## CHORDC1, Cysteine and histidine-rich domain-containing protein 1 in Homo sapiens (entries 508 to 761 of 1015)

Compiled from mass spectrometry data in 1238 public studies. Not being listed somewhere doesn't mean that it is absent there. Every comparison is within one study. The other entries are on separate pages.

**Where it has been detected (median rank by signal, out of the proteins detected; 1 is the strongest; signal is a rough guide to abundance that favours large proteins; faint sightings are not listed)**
• oocytes  rank 1000 of 1900 (1 study)
• HFF-1 cells (Homo sapiens with Human betaherpesvirus 5)  rank 1700 of 5100 (1 study)
• renal proximal tubular epithelial cells  rank 2100 of 7500 (1 study)
• VL-17A cells  rank 1900 of 6100 (1 study)
• dermal fibroblasts  rank 1800 of 5700 (8 studies, middle half 1700 to 2000)
• midbrain organoids  rank 1600 of 4400 (2 studies, 1300 to 1900)
• BT-474 cells  rank 1900 of 5800 (4 studies, 890 to 2400)
• enteroids  rank 1900 of 6300 (1 study)
• olfactory neuroepithelial cells  rank 1300 of 2900 (1 study)
• SF188 cells  rank 1300 of 2800 (1 study)
• MCF-7 cells  rank 1700 of 4800 (24 studies, middle half 1300 to 2000)
• HFE cells  rank 1000 of 1700 (1 study)
• iPSC-derived midbrain dopaminergic neurons  rank 2000 of 6800 (2 studies, 2000 to 2100)
• patient-derived tumoroids  rank 2000 of 6600 (1 study)
• olfactory bulb  rank 1400 of 3000 (2 studies)
• fibroblasts (Homo sapiens with Human betaherpesvirus 5)  rank 2100 of 6900 (1 study)
• monocyte-derived dendritic cells  rank 1100 of 2100 (1 study)
• CD8+ T cell clones  rank 1300 of 2800 (1 study)
• pancreatic islets  rank 1800 of 5200 (2 studies, 1300 to 2300)
• DKFZ-BT40 cells  rank 1900 of 5600 (1 study)
• Burkitt lymphoma tumor  rank 1700 of 4900 (1 study)
• embryoid bodies  rank 2100 of 7200 (1 study)
• HepAD38 cells  rank 1700 of 4400 (1 study)
• substantia nigra  rank 1800 of 5000 (2 studies, 1200 to 2300)
• carotid atherosclerotic plaque  rank 1700 of 4400 (1 study)
• LN-229 cells  rank 1300 of 2900 (1 study)
• iPSC-derived macrophages  rank 1700 of 4500 (4 studies, 1400 to 2200)
• astrocytes  rank 1600 of 4000 (3 studies, 950 to 2600)
• cerebellum  rank 1600 of 3700 (4 studies, 950 to 1600)
• KM12SM cells  rank 2100 of 6700 (1 study)
• brain organoids (Homo sapiens with Oropouche virus)  rank 1800 of 5200 (1 study)
• RERF-LC-KJ cells  rank 1500 of 3300 (1 study)
• bronchoalveolar lavage fluid  rank 1100 of 1900 (2 studies, 970 to 1300)
• HepaRG cells  rank 1300 of 2400 (1 study)
• peripheral blood leukocytes  rank 1600 of 4100 (1 study)
• myotubes  rank 1500 of 3500 (2 studies, 1400 to 1700)
• pancreatic tumor  rank 2300 of 8200 (2 studies, 2300 to 2400)
• myoblasts (Homo sapiens with Zika virus)  rank 1500 of 3300 (1 study)
• glioma stem cells  rank 2200 of 7000 (3 studies, 1300 to 3000)
• AML blasts  rank 2000 of 5800 (2 studies)
• cancer-associated fibroblasts  rank 2100 of 6700 (2 studies, 1700 to 2600)
• CD34+ bone marrow cells  rank 1700 of 4100 (1 study)
• liver sinusoidal endothelial cells  rank 2200 of 6800 (1 study)
• skin organoid epidermis  rank 2200 of 7100 (1 study)
• WaGa cells (Homo sapiens with Merkel cell polyomavirus)  rank 1700 of 4200 (1 study)
• ABC-1 cells  rank 1500 of 3300 (1 study)
• neuroepithelial stem cells  rank 1500 of 3200 (1 study)
• MCF7 and T47D cells  rank 2300 of 7400 (1 study)
• H4 cells  rank 1900 of 5100 (1 study)
• monocyte-derived macrophages  rank 2000 of 5700 (6 studies, 1300 to 3500)
• glioblastoma stem cells  rank 1600 of 3400 (1 study)
• foreskin fibroblasts  rank 1500 of 3000 (3 studies, 1200 to 3200)
• RMG-1 cells  rank 1400 of 2500 (1 study)
• CD4+ CAR-T cells  rank 1900 of 5100 (1 study)
• lung tumor  rank 2000 of 5700 (4 studies, 1800 to 2400)
• KGN cells  rank 1700 of 4100 (3 studies, 1400 to 1900)
• 3D bone model  rank 1600 of 3300 (1 study)
• myoblasts  rank 1400 of 2700 (2 studies, 1400 to 1500)
• Tig120 fibroblasts  rank 1600 of 3500 (1 study)
• cortical neurons  rank 1300 of 2200 (1 study)
• colon  rank 1900 of 4600 (4 studies, 960 to 2700)
• iPSC-derived cardiomyocytes  rank 1900 of 4600 (8 studies, middle half 1200 to 2300)
• white matter  rank 2000 of 5200 (2 studies, 1900 to 2200)
• MAST109 cells  rank 2600 of 8700 (1 study)
• cardiac fibroblasts  rank 1600 of 3200 (2 studies, 1400 to 1800)
• cardiac microtissue  rank 1600 of 3300 (1 study)
• hTERT-BJ-5ta fibroblasts  rank 1400 of 2300 (1 study)
• nasal epithelium ALI culture  rank 1900 of 4300 (1 study)
• bone marrow mesenchymal stromal cells  rank 2200 of 5800 (1 study)
• tumor interstitial fluid  rank 1300 of 2200 (1 study)
• differentiated neurons  rank 1600 of 3200 (1 study)
• circulating osteoprogenitor cells  rank 1500 of 2900 (1 study)
• iPSC-derived cortical neurons  rank 2100 of 5500 (2 studies, 1500 to 2700)
• heart left ventricle  rank 2400 of 6800 (2 studies, 1400 to 3400)
• MKL-1 cells (Homo sapiens with Merkel cell polyomavirus)  rank 1800 of 3900 (1 study)
• bone marrow plasma cells  rank 2000 of 4900 (2 studies, 1600 to 2500)
• EBC-1 cells  rank 2100 of 5000 (2 studies, 2000 to 2100)
• colon organoids  rank 2500 of 7500 (1 study)
• aortic smooth muscle cells  rank 2100 of 5300 (1 study)
• SeAx cells  rank 1700 of 3500 (1 study)
• choroid plexus organoids  rank 2300 of 6300 (1 study)
• nasal epithelium ALI culture (Homo sapiens with Severe acute respiratory syndrome coronavirus 2)  rank 1900 of 4300 (1 study)
• PEO1 cells  rank 2300 of 6300 (1 study)
• Huh7 cells (Homo sapiens with Dengue virus)  rank 1300 of 1800 (1 study)
• granulosa cells  rank 2000 of 4600 (3 studies, 1600 to 2600)
• intestinal epithelial cell monolayers  rank 2200 of 5500 (1 study)
• anus  rank 1500 of 2600 (1 study)
• OMM2.5 cells  rank 1700 of 3400 (1 study)
• CHLA-266 cells  rank 1600 of 2700 (1 study)
• QH cells  rank 1800 of 3500 (1 study)
• HGEK-16 gingival keratinocytes  rank 1700 of 3100 (1 study)
• cultured adipocytes  rank 2300 of 6000 (1 study)
• epidermis of skin equivalent  rank 1800 of 3700 (1 study)
• tumor-associated macrophages  rank 2100 of 4700 (2 studies, 1400 to 2700)
• Merkel cell carcinoma xenograft tumor (Homo sapiens with Mus musculus)  rank 3100 of 11000 (1 study)
• Mast97 cells  rank 2800 of 8700 (1 study)
• pancreatic ductal adenocarcinoma xenograft (Homo sapiens with Mus musculus)  rank 1600 of 2800 (1 study)
• kidney organoids  rank 1900 of 3800 (2 studies, 1700 to 2100)
• lung microvascular endothelial cells  rank 2100 of 4600 (1 study)
• blood platelets  rank 1900 of 3700 (2 studies, 1600 to 2100)
• right atrium  rank 2200 of 5200 (2 studies, 2000 to 2500)
• glioblastoma tumor  rank 1700 of 3100 (1 study)
• internal thoracic artery endothelial cells  rank 1700 of 3000 (1 study)
• endometrium  rank 1900 of 4000 (1 study)
• MD55A3 cells  rank 2700 of 7700 (1 study)
• diffuse intrinsic pontine glioma cells  rank 1600 of 2600 (1 study)
• sensorimotor cortex  rank 1800 of 3200 (1 study)
• left atrium  rank 2300 of 5300 (1 study)
• lung  rank 2700 of 7300 (4 studies, 1800 to 2900)
• NCI-H292 cells  rank 1400 of 2000 (1 study)
• peripheral blood AML blasts  rank 2300 of 5500 (1 study)
• blood neutrophils  rank 2000 of 4200 (4 studies, 1600 to 2400)
• HFF-1 cells (Homo sapiens with Monkeypox virus)  rank 1700 of 3000 (1 study)
• brain  rank 2200 of 5100 (3 studies, 1700 to 4000)
• cytotrophoblast progenitor cells  rank 1700 of 2900 (1 study)
• PeTa cells  rank 1900 of 3700 (1 study)
• monocytes  rank 2000 of 3900 (1 study)
• left ventricle  rank 2400 of 5600 (4 studies, 1800 to 2700)
• adipose-derived stem cells  rank 1800 of 3100 (1 study)
• medulloblastoma  rank 2800 of 7700 (2 studies, 2400 to 3200)
• jejunal enteroids  rank 2600 of 6700 (1 study)
• synovial fibroblasts  rank 2500 of 6000 (1 study)
• heart  rank 2100 of 4200 (1 study)
• interventricular septum  rank 2400 of 5400 (1 study)
• limbal epithelial stem cells  rank 2100 of 4100 (1 study)
• UPMM3 cells  rank 1800 of 3200 (1 study)
• HGEK-16 gingival keratinocytes (Homo sapiens with Aggregatibacter aphrophilus with Aggregatibacter actinomycetemcomitans)  rank 1900 of 3300 (1 study)
• neutrophils  rank 1700 of 2900 (3 studies, 940 to 1900)
• KURAMOCHI cells  rank 2300 of 5100 (1 study)
• HGEK-16 gingival keratinocytes (Homo sapiens with Aggregatibacter aphrophilus)  rank 1900 of 3300 (1 study)
• high-grade glioma  rank 2200 of 4600 (1 study)
• colon mucosa  rank 2300 of 4900 (1 study)
• D283 Med cells  rank 3200 of 9600 (1 study)
• patient-derived glioblastoma cells  rank 2100 of 4100 (1 study)
• macrophages  rank 2100 of 3900 (1 study)
• coronary artery smooth muscle cells  rank 2000 of 3800 (1 study)
• articular chondrocytes  rank 2800 of 7200 (1 study)
• oral squamous cell carcinoma  rank 2200 of 4600 (1 study)
• OMM2.3 cells  rank 1900 of 3300 (1 study)
• middle temporal gyrus  rank 1900 of 3200 (1 study)
• dentate gyrus  rank 2300 of 4900 (1 study)
• tumor  rank 2600 of 6200 (1 study)
• motor cortex  rank 1900 of 3000 (1 study)
• skeletal muscle myotubes  rank 2000 of 3600 (1 study)
• left ventricle myocardium  rank 1800 of 2700 (1 study)
• iPSC-derived astrocytes  rank 2800 of 6800 (4 studies, 2000 to 4600)
• pericytes (Homo sapiens with Human immunodeficiency virus 1 with Severe acute respiratory syndrome coronavirus 2)  rank 2800 of 6500 (1 study)
• OKF6/TERT1 cells  rank 2200 of 4100 (1 study)
• temporal cortex  rank 2400 of 4800 (2 studies, 2200 to 2600)
• hepatic stellate cells  rank 2800 of 6400 (1 study)
• colorectal tumor  rank 2200 of 4000 (3 studies, 1900 to 2700)
• liver spheroids  rank 2700 of 5900 (1 study)
• iPSC-derived podocytes  rank 2000 of 3400 (1 study)
• skin-derived mast cells  rank 2200 of 4100 (1 study)
• UPMM2 cells  rank 1900 of 3000 (1 study)
• prostate cancer organoids  rank 3000 of 7100 (1 study)
• pancreatic neuroendocrine neoplasm  rank 3000 of 7000 (1 study)
• LGG275 astrocytoma cells  rank 2600 of 5300 (1 study)
• primary hepatocytes  rank 2600 of 5400 (2 studies, 2400 to 2800)
• pericytes  rank 2900 of 6500 (1 study)
• ileum  rank 2100 of 3500 (1 study)
• medulloblastoma tumor  rank 3300 of 8300 (1 study)
• breast tumor  rank 2700 of 5400 (2 studies, 1400 to 3900)
• adipocytes  rank 2000 of 3000 (1 study)
• prostate  rank 2500 of 4700 (2 studies, 1600 to 3300)
• MCF7-TR cells  rank 2000 of 3100 (1 study)
• pericytes (Homo sapiens with Severe acute respiratory syndrome coronavirus 2)  rank 3000 of 6500 (1 study)
• DKFZ-BT66 cells  rank 2800 of 5700 (1 study)
• olfactory mucosa  rank 2100 of 3300 (1 study)
• KCNR cells  rank 3400 of 8700 (1 study)
• thoracic aorta  rank 3000 of 6800 (1 study)
• cardiac organoids  rank 2700 of 5200 (2 studies)
• glioblastoma primary cells  rank 2100 of 3200 (1 study)
• podocytes  rank 2000 of 2900 (1 study)
• dermal lymphatic endothelial cells  rank 2600 of 4600 (1 study)
• synovial membrane  rank 3100 of 7000 (1 study)
• exocrine pancreas  rank 3100 of 6700 (1 study)
• intestinal organoid monolayers (Homo sapiens with microbial community)  rank 3000 of 6300 (1 study)
• astrocytes (Homo sapiens with Severe acute respiratory syndrome coronavirus 2)  rank 2800 of 5600 (1 study)
• liver metastasis  rank 3200 of 7000 (1 study)
• tonsil  rank 2700 of 5000 (1 study)
• astrocytes (Homo sapiens with Human immunodeficiency virus 1 with Severe acute respiratory syndrome coronavirus 2)  rank 2900 of 5600 (1 study)
• hepatic progenitor cells  rank 2300 of 3400 (1 study)
• liver  rank 2700 of 4900 (10 studies, middle half 2300 to 3100)
• teratoma  rank 2300 of 3400 (1 study)
• pancreas  rank 3100 of 6200 (3 studies, 2200 to 4100)
• skeletal muscle  rank 2600 of 4400 (2 studies, 2500 to 2800)
• HGEK-16 gingival keratinocytes (Homo sapiens with Aggregatibacter actinomycetemcomitans)  rank 2300 of 3300 (1 study)
• induced hepatocytes  rank 3000 of 5900 (1 study)
• C3A cells  rank 2400 of 3400 (1 study)
• honeycomb cyst airway  rank 2400 of 3500 (1 study)
• femoral artery  rank 2500 of 3600 (1 study)
• anterior lens capsule  rank 3100 of 5500 (1 study)
• colon goblet cells  rank 3400 of 6800 (1 study)
• hepatocyte spheroids  rank 2500 of 3700 (1 study)
• lung adenocarcinoma cells  rank 3500 of 7100 (2 studies, 2400 to 4600)
• stem cell-derived cardiomyocyte aggregates  rank 2600 of 4000 (1 study)
• CuFi-5 cells  rank 2500 of 3700 (1 study)
• pelvis  rank 3100 of 5400 (1 study)
• iPSC-derived cardioids  rank 2900 of 4600 (1 study)
• RH36 cells  rank 2900 of 4300 (1 study)
• skin  rank 3100 of 4700 (3 studies, 2000 to 3400)
• stem cell-derived islets  rank 3200 of 4700 (1 study)
• mammary xenograft tumor (Homo sapiens with Mus musculus)  rank 4200 of 8100 (1 study)
• breast  rank 3800 of 6600 (2 studies, 2600 to 5000)
• kidney tubulointerstitium  rank 3800 of 6800 (1 study)
• soleus muscle  rank 3600 of 5800 (1 study)
• pelvis bone marrow  rank 3600 of 5500 (1 study)
• myocardium  rank 3800 of 6000 (1 study)
• adrenal gland  rank 4100 of 6900 (2 studies, 3300 to 4900)
• vertebra  rank 3800 of 5700 (1 study)
• jejunal enterocytes  rank 3900 of 6200 (1 study)
• jejunal mucosa  rank 4100 of 6400 (1 study)
• transplanted colon organoids  rank 4200 of 6700 (1 study)
• pleura  rank 3900 of 5500 (1 study)
• N/TERT-1 keratinocytes  rank 4600 of 6900 (1 study)

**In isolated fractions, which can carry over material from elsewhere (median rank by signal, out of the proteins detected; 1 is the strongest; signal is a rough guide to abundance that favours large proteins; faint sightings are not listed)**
• Man-13 embryonic stem cells, culture medium  rank 90 of 2300 (1 study)
• LS1034 cells, culture medium  rank 290 of 5700 (1 study)
• naive pluripotent stem cells, chromatin  rank 390 of 5600 (1 study)
• MDS-L cells, nucleus  rank 260 of 2400 (1 study)
• HCT116 cells, culture medium  rank 260 of 2400 (2 studies, 220 to 300)
• OE21 cells, culture medium  rank 190 of 1200 (1 study)
• fibroblasts, cytosol (Homo sapiens with Murine respirovirus)  rank 420 of 5900 (1 study)
• fibroblasts, cytosol  rank 440 of 6100 (1 study)
• PANC-1 cells, culture medium  rank 320 of 2800 (1 study)
• HCT116 cells, cytoplasm  rank 330 of 3000 (2 studies, 290 to 380)
• BLaER1 cells, chromatin  rank 420 of 4800 (1 study)
• HEK293 cells, cytosol  rank 380 of 3500 (1 study)
• MIA PaCa-2 cells, culture medium  rank 350 of 2600 (2 studies, 340 to 370)
• K562 cells, NP-40-soluble fraction  rank 520 of 5400 (1 study)
• MDA-MB-231 cells, sheddome supernatant  rank 340 of 2100 (1 study)
• brain microvascular endothelial cells, culture medium  rank 310 of 1700 (1 study)
• Expi293F cells, extracellular vesicles  rank 430 of 2900 (1 study)
• MIA PaCa-2 cells, soluble fraction  rank 360 of 2000 (1 study)
• LoVo cells, culture medium  rank 370 of 2100 (1 study)
• H1703 cells, culture medium  rank 270 of 1100 (1 study)
• SW480 cells, culture medium  rank 500 of 3700 (2 studies, 490 to 510)
• glioblastoma cells, culture medium  rank 400 of 2400 (1 study)
• MHCC97L cells, extracellular vesicles  rank 320 of 1500 (1 study)
• MDA-MB-231 cells, cytosol  rank 550 of 4200 (1 study)
• MHCCLM3 cells, extracellular vesicles  rank 360 of 1500 (1 study)
• HEK293T cells, FUS droplets  rank 460 of 2400 (1 study)
• HNSCC cell lines, culture medium  rank 520 of 3000 (1 study)
• C-33 A cells, cytoplasm  rank 460 of 2300 (1 study)
• Caco-2 cells, culture medium  rank 460 of 2100 (2 studies, 390 to 520)
• H522 cells, culture medium  rank 360 of 1300 (1 study)
• Jurkat cells, extracellular vesicles  rank 690 of 4600 (1 study)
• 16HBE14o- cells, microvesicles  rank 630 of 3800 (1 study)
• pancreatic ductal adenocarcinoma cells, secretome  rank 570 of 3100 (1 study)
• HCT116 cells, nucleus  rank 640 of 3500 (1 study)
• HCT116 cells, membranes  rank 660 of 3800 (1 study)
• U2OS cells, nucleus  rank 600 of 3100 (1 study)
• brain microvascular endothelial cells, extracellular vesicles  rank 580 of 2900 (1 study)
• NCI-H358 cells in decellularized lung scaffold, extracellular matrix extract (Homo sapiens with Rattus norvegicus)  rank 600 of 3000 (1 study)